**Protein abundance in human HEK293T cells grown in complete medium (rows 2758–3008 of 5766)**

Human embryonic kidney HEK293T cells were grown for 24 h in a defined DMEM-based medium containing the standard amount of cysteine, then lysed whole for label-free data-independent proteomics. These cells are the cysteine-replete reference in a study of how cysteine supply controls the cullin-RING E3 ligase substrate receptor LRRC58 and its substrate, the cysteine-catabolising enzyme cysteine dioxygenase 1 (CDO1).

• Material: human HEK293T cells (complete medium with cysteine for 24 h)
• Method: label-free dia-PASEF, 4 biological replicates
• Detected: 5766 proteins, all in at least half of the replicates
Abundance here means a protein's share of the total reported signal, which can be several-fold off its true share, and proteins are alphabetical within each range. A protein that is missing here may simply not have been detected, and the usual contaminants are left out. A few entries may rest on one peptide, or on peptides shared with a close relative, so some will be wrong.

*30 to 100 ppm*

| symbol | protein name |
| --- | --- |
| ACYP2 | Acylphosphatase-2 |
| ADSL | Adenylosuccinate lyase |
| AGTRAP | Type-1 angiotensin II receptor-associated protein |
| AHNAK2 | Protein AHNAK2 |
| ALDH2 | Aldehyde dehydrogenase, mitochondrial |
| AMBRA1 | Activating molecule in BECN1-regulated autophagy protein 1 |
| ANKLE2 | Ankyrin repeat and LEM domain-containing protein 2 |
| ARHGEF6 | Rho guanine nucleotide exchange factor 6 |
| ATP5F1C | ATP synthase F(1) complex subunit gamma, mitochondrial |
| ATP6V0D1 | V-type proton ATPase subunit d 1 |
| ATP6V1A | V-type proton ATPase catalytic subunit A |
| BABAM1 | BRISC and BRCA1-A complex member 1 |
| BRIP1 | Fanconi anemia group J protein |
| C11orf54 | Ester hydrolase C11orf54 |
| CDK5RAP2 | CDK5 regulatory subunit-associated protein 2 |
| CEBPB | CCAAT/enhancer-binding protein beta |
| CEP192 | Centrosomal protein of 192 kDa |
| CEP250 | Centrosome-associated protein CEP250 |
| CMTR1 | Cap-specific mRNA (nucleoside-2'-O-)-methyltransferase 1 |
| COPS2 | COP9 signalosome complex subunit 2 |
| COX16 | Cytochrome c oxidase assembly protein COX16 homolog, mitochondrial |
| DDX10 | Probable ATP-dependent RNA helicase DDX10 |
| DDX39A | ATP-dependent RNA helicase DDX39A |
| DDX54 | ATP-dependent RNA helicase DDX54 |
| DHX36 | ATP-dependent DNA/RNA helicase DHX36 |
| DMD | Dystrophin |
| EDARADD | Ectodysplasin-A receptor-associated adapter protein |
| EIF4G2 | Eukaryotic translation initiation factor 4 gamma 2 |
| EN2 | Homeobox protein engrailed-2 |
| EP300 | Histone acetyltransferase p300 |
| ERBIN | Erbin |
| EXOSC4 | Exosome complex component RRP41 |
| FAM3C | Protein FAM3C |
| FARSB | Phenylalanine--tRNA ligase beta subunit |
| GABPB1 | GA-binding protein subunit beta-1 |
| GEMIN8 | Gem-associated protein 8 |
| GET3 | ATPase GET3 |
| GRHPR | Glyoxylate reductase/hydroxypyruvate reductase |
| GSS | Glutathione synthetase |
| HELLS | Lymphoid-specific helicase |
| HIP1 | Huntingtin-interacting protein 1 |
| HS1BP3 | HCLS1-binding protein 3 |
| ITSN1 | Intersectin-1 |
| KCMF1 | E3 ubiquitin-protein ligase KCMF1 |
| KIF15 | Kinesin-like protein KIF15 |
| KIF23 | Kinesin-like protein KIF23 |
| LNPEP | Leucyl-cystinyl aminopeptidase |
| LRIF1 | Ligand-dependent nuclear receptor-interacting factor 1 |
| MAP2K1 | Dual specificity mitogen-activated protein kinase kinase 1 |
| MAPK3 | Mitogen-activated protein kinase 3 |
| MED15 | Mediator of RNA polymerase II transcription subunit 15 |
| MED26 | Mediator of RNA polymerase II transcription subunit 26 |
| MOGS | Mannosyl-oligosaccharide glucosidase |
| MPST | 3-mercaptopyruvate sulfurtransferase |
| MPZL1 | Myelin protein zero-like protein 1 |
| MRPL43 | Large ribosomal subunit protein mL43 |
| MRPL46 | Large ribosomal subunit protein mL46 |
| MTHFD1L | Monofunctional C1-tetrahydrofolate synthase, mitochondrial |
| MTNAP1 | Mitochondrial nucleoid-associated protein 1 |
| NAV1 | Neuron navigator 1 |
| NGLY1 | Peptide-N(4)-(N-acetyl-beta-glucosaminyl)asparagine amidase |
| NIFK | MKI67 FHA domain-interacting nucleolar phosphoprotein |
| NOL3 | Nucleolar protein 3 |
| NOM1 | Nucleolar MIF4G domain-containing protein 1 |
| NOMO1 | BOS complex subunit NOMO1 |
| NPAT | Protein NPAT |
| NTPCR | Cancer-related nucleoside-triphosphatase |
| OBI1 | ORC ubiquitin ligase 1 |
| ODF2 | Outer dense fiber protein 2 |
| OTUD4 | OTU domain-containing protein 4 |
| PCBP3 | Poly(rC)-binding protein 3 |
| PCF11 | Pre-mRNA cleavage complex 2 protein Pcf11 |
| PDHX | Pyruvate dehydrogenase protein X component, mitochondrial |
| PGM1 | Phosphoglucomutase-1 |
| PGM2 | Phosphopentomutase |
| PIMREG | Protein PIMREG |
| PKN2 | Serine/threonine-protein kinase N2 |
| PLOD3 | Multifunctional procollagen lysine hydroxylase and glycosyltransferase LH3 |
| PM20D2 | Xaa-Arg dipeptidase |
| PNMA8A | Paraneoplastic antigen-like protein 8A |
| PODXL2 | Podocalyxin-like protein 2 |
| PPIL1 | Peptidyl-prolyl cis-trans isomerase-like 1 |
| PPME1 | Protein phosphatase methylesterase 1 |
| PPP1R7 | Protein phosphatase 1 regulatory subunit 7 |
| PREPL | Prolyl endopeptidase-like |
| PSMD8 | 26S proteasome non-ATPase regulatory subunit 8 |
| PTPN12 | Tyrosine-protein phosphatase non-receptor type 12 |
| RAB3GAP1 | Rab3 GTPase-activating protein catalytic subunit |
| RAP1B | Ras-related protein Rap-1b |
| RAPH1 | Ras-associated and pleckstrin homology domains-containing protein 1 |
| RLIG1 | RNA ligase 1 |
| RO60 | RNA-binding protein RO60 |
| RP2 | Protein XRP2 |
| RPP25L | Ribonuclease P protein subunit p25-like protein |
| RPS23 | Small ribosomal subunit protein uS12 |
| SORD | Sorbitol dehydrogenase |
| STAG2 | Cohesin subunit SA-2 |
| SVIP | Small VCP/p97-interacting protein |
| TBC1D4 | TBC1 domain family member 4 |
| TENT4B | Terminal nucleotidyltransferase 4B |
| TOR1AIP1 | Torsin-1A-interacting protein 1 |
| TRAF3IP1 | TRAF3-interacting protein 1 |
| TRIM44 | Tripartite motif-containing protein 44 |
| TTC33 | Tetratricopeptide repeat protein 33 |
| VAMP7 | Vesicle-associated membrane protein 7 |
| VPS26A | Vacuolar protein sorting-associated protein 26A |
| VPS28 | Vacuolar protein sorting-associated protein 28 homolog |
| VTI1A | Vesicle transport through interaction with t-SNAREs homolog 1A |
| ZBTB2 | Zinc finger and BTB domain-containing protein 2 |
| ZNF24 | Zinc finger protein 24 |
| ZNF512B | Zinc finger protein 512B |
| ZW10 | Centromere/kinetochore protein zw10 homolog |

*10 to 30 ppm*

| gene name | description |
| --- | --- |
| ADD3 | Gamma-adducin |
| ALDH7A1 | Alpha-aminoadipic semialdehyde dehydrogenase |
| AP3D1 | AP-3 complex subunit delta-1 |
| APOO | MICOS complex subunit MIC26 |
| ARID4A | AT-rich interactive domain-containing protein 4A |
| ARNT | Aryl hydrocarbon receptor nuclear translocator |
| ARSB | Arylsulfatase B |
| ATP5MF | ATP synthase F(0) complex subunit f, mitochondrial |
| BLVRA | Biliverdin reductase A |
| CAPZA2 | F-actin-capping protein subunit alpha-2 |
| CBX2 | Chromobox protein homolog 2 |
| CCDC102A | Coiled-coil domain-containing protein 102A |
| CCDC28A | Coiled-coil domain-containing protein 28A |
| CCDC88A | Girdin |
| CD59 | CD59 glycoprotein |
| CDC123 | Translation initiation factor eIF2 assembly protein |
| CDPF1 | Cysteine-rich DPF motif domain-containing protein 1 |
| CDR2L | Cerebellar degeneration-related protein 2-like |
| CIZ1 | Cip1-interacting zinc finger protein |
| CNP | 2',3'-cyclic-nucleotide 3'-phosphodiesterase |
| COLGALT1 | Procollagen galactosyltransferase 1 |
| COPG1 | Coatomer subunit gamma-1 |
| CPSF2 | Cleavage and polyadenylation specificity factor subunit 2 |
| CSNK2A1 | Casein kinase II subunit alpha |
| CSPG5 | Chondroitin sulfate proteoglycan 5 |
| CSTF3 | Cleavage stimulation factor subunit 3 |
| CTDSPL2 | CTD small phosphatase-like protein 2 |
| CYC1 | Cytochrome c1, heme protein, mitochondrial |
| DCPS | m7GpppX diphosphatase |
| DHX37 | Probable ATP-dependent RNA helicase DHX37 |
| DNAJC1 | DnaJ homolog subfamily C member 1 |
| DNLZ | DNL-type zinc finger protein |
| EDC3 | Enhancer of mRNA-decapping protein 3 |
| EIF2S3 | Eukaryotic translation initiation factor 2 subunit 3 |
| ENPP4 | Bis(5'-adenosyl)-triphosphatase ENPP4 |
| FAM168A | Protein FAM168A |
| FAM169A | Soluble lamin-associated protein of 75 kDa |
| FBXO30 | F-box only protein 30 |
| FHOD1 | FH1/FH2 domain-containing protein 1 |
| FMR1 | Fragile X messenger ribonucleoprotein 1 |
| G6PD | Glucose-6-phosphate 1-dehydrogenase |
| GALM | Galactose mutarotase |
| GFER | FAD-linked sulfhydryl oxidase ALR |
| GLE1 | mRNA export factor GLE1 |
| GNA11 | Guanine nucleotide-binding protein subunit alpha-11 |
| GNB2 | Guanine nucleotide-binding protein G(I)/G(S)/G(T) subunit beta-2 |
| GOLGA1 | Golgin subfamily A member 1 |
| GPATCH2 | G patch domain-containing protein 2 |
| GTF3C3 | General transcription factor 3C polypeptide 3 |
| GTPBP3 | 5-taurinomethyluridine-[tRNA] synthase subunit GTPB3, mitochondrial |
| HADH | Hydroxyacyl-coenzyme A dehydrogenase, mitochondrial |
| HOXD13 | Homeobox protein Hox-D13 |
| IPO4 | Importin-4 |
| IREB2 | Iron-responsive element-binding protein 2 |
| KIF14 | Kinesin-like protein KIF14 |
| KIF22 | Kinesin-like protein KIF22 |
| KIF4A | Chromosome-associated kinesin KIF4A |
| LRBA | Lipopolysaccharide-responsive and beige-like anchor protein |
| MAP9 | Microtubule-associated protein 9 |
| MPP2 | MAGUK p55 subfamily member 2 |
| MRM3 | rRNA methyltransferase 3, mitochondrial |
| MRPL41 | Large ribosomal subunit protein mL41 |
| MRPL47 | Large ribosomal subunit protein uL29m |
| MRPL58 | Large ribosomal subunit protein mL62 |
| MSH2 | DNA mismatch repair protein Msh2 |
| MSI2 | RNA-binding protein Musashi homolog 2 |
| MTURN | Maturin |
| NAA50 | N-alpha-acetyltransferase 50 |
| NCAPG | Condensin complex subunit 3 |
| NDUFB11 | NADH dehydrogenase [ubiquinone] 1 beta subcomplex subunit 11, mitochondrial |
| NDUFS2 | NADH dehydrogenase [ubiquinone] iron-sulfur protein 2, mitochondrial |
| NOL11 | Nucleolar protein 11 |
| NOP10 | H/ACA ribonucleoprotein complex subunit 3 |
| NOP58 | Nucleolar protein 58 |
| NUP155 | Nuclear pore complex protein Nup155 |
| OXLD1 | Oxidoreductase-like domain-containing protein 1 |
| PCYOX1 | Prenylcysteine oxidase 1 |
| PHIP | PH-interacting protein |
| PHLDB1 | Pleckstrin homology-like domain family B member 1 |
| PI4K2A | Phosphatidylinositol 4-kinase type 2-alpha |
| PLA2G12A | Group XIIA secretory phospholipase A2 |
| PLAA | Phospholipase A-2-activating protein |
| PMM2 | Phosphomannomutase 2 |
| PPAT | Amidophosphoribosyltransferase |
| PPP6R2 | Serine/threonine-protein phosphatase 6 regulatory subunit 2 |
| PREP | Prolyl endopeptidase |
| PRKAR1A | cAMP-dependent protein kinase type I-alpha regulatory subunit |
| PRPH | Peripherin |
| PTPRF | Receptor-type tyrosine-protein phosphatase F |
| PVR | Poliovirus receptor |
| PYCR1 | Pyrroline-5-carboxylate reductase 1, mitochondrial |
| RAB1B | Ras-related protein Rab-1B |
| RAB3A | Ras-related protein Rab-3A |
| RAB4A | Ras-related protein Rab-4A |
| RAB9A | Ras-related protein Rab-9A |
| RABGGTB | Geranylgeranyl transferase type-2 subunit beta |
| RAP1GDS1 | Rap1 GTPase-GDP dissociation stimulator 1 |
| RAPGEF6 | Rap guanine nucleotide exchange factor 6 |
| RBM7 | RNA-binding protein 7 |
| REL | Proto-oncogene c-Rel |
| RNPEP | Aminopeptidase B |
| RPAIN | RPA-interacting protein |
| RRM1 | Ribonucleoside-diphosphate reductase large subunit |
| RRM2 | Ribonucleoside-diphosphate reductase subunit M2 |
| RRP9 | U3 small nucleolar RNA-interacting protein 2 |
| S100PBP | S100P-binding protein |
| SART3 | Spliceosome associated factor 3, U4/U6 recycling protein |
| SCML2 | Sex comb on midleg-like protein 2 |
| SEL1L | Protein sel-1 homolog 1 |
| SEPTIN7 | Septin-7 |
| SLF2 | SMC5-SMC6 complex localization factor protein 2 |
| SLMAP | Sarcolemmal membrane-associated protein |
| SPNS1 | Protein spinster homolog 1 |
| SRGAP2 | SLIT-ROBO Rho GTPase-activating protein 2 |
| SRPK1 | SRSF protein kinase 1 |
| STAT1 | Signal transducer and activator of transcription 1-alpha/beta |
| STK24 | Serine/threonine-protein kinase 24 |
| SUCLG2 | Succinate--CoA ligase [GDP-forming] subunit beta, mitochondrial |
| SYNRG | Synergin gamma |
| TAB1 | TGF-beta-activated kinase 1 and MAP3K7-binding protein 1 |
| TFDP1 | Transcription factor Dp-1 |
| THUMPD1 | THUMP domain-containing protein 1 |
| TLK2 | Serine/threonine-protein kinase tousled-like 2 |
| TM9SF4 | Transmembrane 9 superfamily member 4 |
| TMEM30A | Cell cycle control protein 50A |
| TMEM33 | Transmembrane protein 33 |
| UBE2T | Ubiquitin-conjugating enzyme E2 T |
| UBE2Z | Ubiquitin-conjugating enzyme E2 Z |
| USP11 | Ubiquitin carboxyl-terminal hydrolase 11 |
| UTP18 | U3 small nucleolar RNA-associated protein 18 homolog |
| VGLL4 | Transcription cofactor vestigial-like protein 4 |
| VKORC1 | Vitamin K epoxide reductase complex subunit 1 |
| WDR36 | WD repeat-containing protein 36 |
| WDR70 | WD repeat-containing protein 70 |
| YIPF6 | Protein YIPF6 |
| ZMYM2 | Zinc finger MYM-type protein 2 |
| ZNF286A | Zinc finger protein 286A |
| ZNF384 | Zinc finger protein 384 |
| ZNF711 | Zinc finger protein 711 |